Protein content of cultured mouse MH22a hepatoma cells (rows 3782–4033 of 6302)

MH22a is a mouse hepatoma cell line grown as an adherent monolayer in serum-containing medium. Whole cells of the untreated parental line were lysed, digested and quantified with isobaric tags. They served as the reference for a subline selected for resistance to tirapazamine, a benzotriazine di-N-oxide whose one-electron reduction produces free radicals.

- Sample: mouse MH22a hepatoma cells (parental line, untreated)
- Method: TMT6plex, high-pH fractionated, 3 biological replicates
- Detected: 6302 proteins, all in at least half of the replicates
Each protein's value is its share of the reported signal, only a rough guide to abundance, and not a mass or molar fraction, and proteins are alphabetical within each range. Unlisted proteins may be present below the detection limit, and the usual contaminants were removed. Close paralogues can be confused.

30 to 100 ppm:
gene_name	description
4931406P16Rik	Protein 4931406P16Rik
5031439G07Rik	Protein 5031439G07Rik
Adissp	Protein 1700037H04Rik
Aff4	AF4/FMR2 family member 4
Agap3	Arf-GAP with GTPase, ANK repeat and PH domain-containing protein 3
AK157302	Iron-sulfur cluster assembly 1 homolog, mitochondrial
Ak6	Adenylate kinase isoenzyme 6
Akr1c13	Aldo-keto reductase family 1 member C13
Aldoart2	Fructose-bisphosphate aldolase
Alg8	Dolichyl pyrophosphate Glc1Man9GlcNAc2 alpha-1,3-glucosyltransferase
Als2cl	ALS2 C-terminal-like protein
Ano10	Anoctamin-10
Anpep	Aminopeptidase N
Apeh	Acylamino-acid-releasing enzyme
Arhgap27	Rho GTPase-activating protein 27
Arhgef10	Rho guanine nucleotide exchange factor 10
Arpc1a	Actin-related protein 2/3 complex subunit 1A
Atp13a3	Polyamine-transporting ATPase 13A3
Atp6ap1	ATPase, H+ transporting, lysosomal accessory protein
Brd8	Bromodomain-containing protein 8
Brpf1	Protein Brpf1
Bub1	Mitotic checkpoint serine/threonine-protein kinase BUB1
Camsap3	Calmodulin-regulated spectrin-associated protein 3
Cars2	MCG11180, isoform CRA_a
Ccdc90b	Coiled-coil domain-containing protein 90B, mitochondrial
Ccdc97	Coiled-coil domain-containing protein 97
Ccnb1	G2/mitotic-specific cyclin-B1
Ccpg1	Cell cycle progression 1, isoform CRA_d
Cdc123	Translation initiation factor eIF2 assembly protein
Cdkn2aipnl	CDKN2AIP N-terminal-like protein
Cep97	Centrosomal protein of 97 kDa
Cggbp1	CGG triplet repeat-binding protein 1
Chmp3	Charged multivesicular body protein 3
Ciao2a	Cytosolic iron-sulfur assembly component 2A
Clptm1l	Lipid scramblase CLPTM1L
Clspn	Claspin
Cog7	Conserved oligomeric Golgi complex subunit 7
Colgalt1	Procollagen galactosyltransferase 1
Crbn	Protein cereblon
Ctbs	Di-N-acetylchitobiase
Cxadr	Coxsackievirus and adenovirus receptor homolog
Cyb5a	Cytochrome b-5, isoform CRA_a
Dbi	Acyl-CoA-binding protein
Dctn4	Dynactin subunit 4
Ddi2	Protein DDI1 homolog 2
Ddx59	Probable ATP-dependent RNA helicase DDX59
Depdc5	GATOR1 complex protein DEPDC5
Dera	Deoxyribose-phosphate aldolase
Dffa	DNA fragmentation factor subunit alpha
Dgcr8	Microprocessor complex subunit DGCR8
Dgke	Diacylglycerol kinase epsilon
Dhcr7	7-dehydrocholesterol reductase
Dhodh	Dihydroorotate dehydrogenase (quinone), mitochondrial
Dis3l	DIS3-like exonuclease 1
Dmap1	DNA methyltransferase 1-associated protein 1
Dmpk	Myotonin-protein kinase
Dppa4	Developmental pluripotency-associated protein 4
Dus2	Dihydrouridine synthase 2-like (SMM1, S. cerevisiae)
Dusp4	Dual specificity protein phosphatase 4
Dynll1	Dynein light chain 1, cytoplasmic
Ell	RNA polymerase II elongation factor ELL
Elp5	Elongator complex protein 5
Enah	Protein enabled homolog
Fam20b	Glycosaminoglycan xylosylkinase
Fam57a	Protein FAM57A
Fbxl18	Protein Fbxl18
Fdxr	NADPH:adrenodoxin oxidoreductase, mitochondrial
Fech	Ferrochelatase, mitochondrial
Fignl1	Fidgetin-like protein 1
Flvcr1	Choline/ethanolamine transporter FLVCR1
Frg1	Protein FRG1
Ftl1	Ferritin light chain 1
Galnt1	Polypeptide N-acetylgalactosaminyltransferase 1
Get4	Golgi to ER traffic protein 4 homolog
Ggct	Gamma-glutamylcyclotransferase
Ggps1	Geranylgeranyl pyrophosphate synthase
Ghitm	Growth hormone-inducible transmembrane protein
Gins3	DNA replication complex GINS protein PSF3
Gm973	Protein Gm973
Gopc	Golgi-associated PDZ and coiled-coil motif-containing protein
Gpam	Glycerol-3-phosphate acyltransferase 1, mitochondrial
Grb14	Growth factor receptor bound protein 14
Gstm2	Glutathione S-transferase Mu 2
Gtf2f1	General transcription factor IIF subunit 1
H6pd	GDH/6PGL endoplasmic bifunctional protein
Hdhd3	Haloacid dehalogenase-like hydrolase domain-containing protein 3
Heatr6	HEAT repeat-containing protein 6
Hibadh	3-hydroxyisobutyrate dehydrogenase, mitochondrial
Hltf	Helicase-like transcription factor
Hm13	Signal peptide peptidase
Hnrnph3	MCG11326, isoform CRA_b
Hspb8	Heat shock protein beta-8
Ifrd2	Interferon-related developmental regulator 2
Impdh1	Inosine-5'-monophosphate dehydrogenase
Ing3	Inhibitor of growth protein
Iqgap3	Protein Iqgap3
Irf2bpl	Probable E3 ubiquitin-protein ligase IRF2BPL
Isoc1	Isochorismatase domain-containing protein 1
Ist1	IST1 homolog
Itpk1	Inositol-tetrakisphosphate 1-kinase
Katnb1	Katanin p80 WD40 repeat-containing subunit B1
Kdm3b	Lysine-specific demethylase 3B
Knop1	Lysine-rich nucleolar protein 1
Kyat1	Kynurenine--oxoglutarate transaminase 1
L2hgdh	L-2-hydroxyglutarate dehydrogenase, mitochondrial
Lamtor3	Ragulator complex protein LAMTOR3
Lrp2	Low-density lipoprotein receptor-related protein 2
Lrrc14	Leucine-rich repeat-containing protein 14
Lsm14b	Protein LSM14 homolog B
Man1a2	Mannosyl-oligosaccharide 1,2-alpha-mannosidase IB
Mapk7	Mitogen-activated protein kinase 7
Med7	Mediator of RNA polymerase II transcription subunit 7
Micall2	MICAL-like protein 2
Mindy1	Ubiquitin carboxyl-terminal hydrolase MINDY-1
Mlh1	DNA mismatch repair protein Mlh1
Mnat1	CDK-activating kinase assembly factor MAT1
Morc3	MORC family CW-type zinc finger protein 3
Mpc1	Mitochondrial pyruvate carrier 1
Mrpl2	39S ribosomal protein L2, mitochondrial
Mrpl28	Large ribosomal subunit protein bL28m
Mrpl48	39S ribosomal protein L48, mitochondrial
Mrpl55	Large ribosomal subunit protein mL55
Mrps33	28S ribosomal protein S33, mitochondrial
Mrps34	Small ribosomal subunit protein mS34
Msantd2	Myb/SANT-like DNA-binding domain-containing protein 2
Mtch1	Mitochondrial carrier homolog 1
Mtres1	Mitochondrial transcription rescue factor 1
Nab1	NGFI-A-binding protein 1
Naglu	Alpha-N-acetylglucosaminidase
Ncbp2	Nuclear cap-binding protein subunit 2
Nck2	Cytoplasmic protein NCK2
Necap1	Adaptin ear-binding coat-associated protein 1
Nelfa	Negative elongation factor A
Nfic	Nuclear factor 1 C-type
Ngdn	Neuroguidin
Nit2	Omega-amidase NIT2
Nrde2	Nuclear exosome regulator NRDE2
Nsa2	Ribosome biogenesis protein NSA2 homolog
Ocrl	Inositol polyphosphate 5-phosphatase OCRL
Ogfr	Opioid growth factor receptor
Parp10	Protein mono-ADP-ribosyltransferase PARP10
Paxip1	PAX-interacting protein 1
Pclaf	PCNA-associated factor
Pcyox1l	Prenylcysteine oxidase 1-like
Pdcd4	Programmed cell death protein 4
Pde12	2',5'-phosphodiesterase 12
Pdpr	Pyruvate dehydrogenase phosphatase regulatory subunit, mitochondrial
Pdxk	Pyridoxal kinase
Pdzd8	PDZ domain-containing protein 8
Pea15	Astrocytic phosphoprotein PEA-15
Pex19	Peroxisomal biogenesis factor 19
Pex26	Peroxisome assembly protein 26
Pfdn6	Prefoldin subunit 6
Pfkfb2	6-phosphofructo-2-kinase/fructose-2,6-bisphosphatase 2
Phactr4	Phosphatase and actin regulator 4
Pi4k2a	Phosphatidylinositol 4-kinase type 2-alpha
Pi4kb	Phosphatidylinositol 4-kinase beta
Pik3ap1	Phosphoinositide 3-kinase adapter protein 1
Pip5k1a	Phosphatidylinositol 4-phosphate 5-kinase type-1 alpha
Pithd1	PITH domain-containing protein 1
Plaur	Urokinase plasminogen activator surface receptor
Podxl	Podocalyxin
Polr3f	DNA-directed RNA polymerase III subunit RPC6
Polrmt	DNA-directed RNA polymerase
Ppcs	Phosphopantothenate--cysteine ligase
Ppil3	Peptidyl-prolyl cis-trans isomerase-like 3
Ppp4c	Serine/threonine-protein phosphatase 4 catalytic subunit
Prkag2	5'-AMP-activated protein kinase subunit gamma-2
Prkra	Interferon-inducible double-stranded RNA-dependent protein kinase activator A
Prpf38a	Pre-mRNA-splicing factor 38A
Prps1l3	Protein Prps1l3
Pycr2	Pyrroline-5-carboxylate reductase
Q8C5K5	Uncharacterized protein CXorf38 homolog
Q8R092	Protein C1orf43 homolog
Rab4b	RAB4B, member RAS oncogene family
Rab5c	Ras-related protein Rab-5C
Ralb	Ras-related protein Ral-B
Rapgef6	Protein Rapgef6
Rbfox2	RNA binding protein fox-1 homolog 2
Rbm12b2	RNA-binding protein 12B-B
Rbm24	RNA-binding protein 24
Rce1	CAAX prenyl protease 2
Rdh14	Retinol dehydrogenase 14
Rere	Arginine-glutamic acid dipeptide repeats protein
Ric1	RAB6A-GEF complex partner protein 1
Rida	2-iminobutanoate/2-iminopropanoate deaminase
Ripor1	Rho family-interacting cell polarization regulator 1
Rlim	E3 ubiquitin-protein ligase RLIM
Rmc1	Protein 3110002H16Rik
Rnf123	E3 ubiquitin-protein ligase RNF123
Rnf141	MCG121921, isoform CRA_b
Rpa2	Replication protein A 32 kDa subunit
Rplp2	Large ribosomal subunit protein P2
Rps6kb1	Ribosomal protein S6 kinase beta-1
Rtf2	Replication termination factor 2
Rybp	RING1 and YY1-binding protein
Sar1b	GTP-binding protein SAR1b
Scaper	Protein Scaper
Sco1	Protein SCO1 homolog, mitochondrial
Sco2	Protein SCO2 homolog, mitochondrial
Sfxn3	Sideroflexin-3
Sh3pxd2b	SH3 and PX domain-containing protein 2B
Shoc2	Leucine-rich repeat protein SHOC-2
Shroom3	Protein Shroom3
Sigirr	Single Ig IL-1-related receptor
Ska3	SKA complex subunit 3
Slc17a5	Sialin
Slc25a40	Mitochondrial glutathione transporter SLC25A40
Slc30a3	Probable proton-coupled zinc antiporter SLC30A3
Slc7a6os	Probable RNA polymerase II nuclear localization protein SLC7A6OS
Smap2	Stromal membrane-associated protein 2
Smarce1	SWI/SNF-related matrix-associated actin-dependent regulator of chromatin subfamily E member 1
Snap29	Synaptosomal-associated protein 29
Snx29	Sorting nexin-29
Sppl2a	Signal peptide peptidase-like 2A
Ssfa2	Sperm-specific antigen 2 homolog
Stk3	Serine/threonine-protein kinase 3
Surf2	Surfeit locus protein 2
Taco1	Translational activator of cytochrome c oxidase 1
Tbc1d13	TBC1 domain family member 13
Tecpr1	Tectonin beta-propeller repeat-containing protein 1
Tgs1	Trimethylguanosine synthase
Thoc3	THO complex subunit 3
Tjap1	Tight junction-associated protein 1
Tm9sf1	Transmembrane 9 superfamily member
Tmem30a	Cell cycle control protein 50A
Tnpo2	Transportin-2
Trappc10	Trafficking protein particle complex subunit 10
Trappc6b	Trafficking protein particle complex subunit 6B
Trim12c	Protein Trim12c
Trmt112	0610038D11Rik protein
Trmt44	Probable tRNA (uracil-O(2)-)-methyltransferase
Ttc4	Tetratricopeptide repeat protein 4
Tti1	TELO2-interacting protein 1 homolog
Twistnb	DNA-directed RNA polymerase I subunit RPA43
Tyw3	tRNA wybutosine-synthesizing protein 3 homolog
Ube2h	Ubiquitin-conjugating enzyme E2 H
Uevld	Ubiquitin-conjugating enzyme E2 variant 3
Urgcp	Up-regulator of cell proliferation
Usf1	Upstream stimulatory factor 1
Usp3	Ubiquitin carboxyl-terminal hydrolase 3
Wbp2	WW domain-binding protein 2
Wdr41	WD repeat-containing protein 41
Wdr45b	WD repeat domain phosphoinositide-interacting protein 3
Yap1	Transcriptional coactivator YAP1
Yrdc	Threonylcarbamoyl-AMP synthase
Zc3h7a	Protein Zc3h7a
Zfp106	Zinc finger protein 106
Zfp212	Protein Zfp212
Znf281	Zinc finger protein 281
Znf687	Zinc finger protein 687
Znf830	Zinc finger protein 830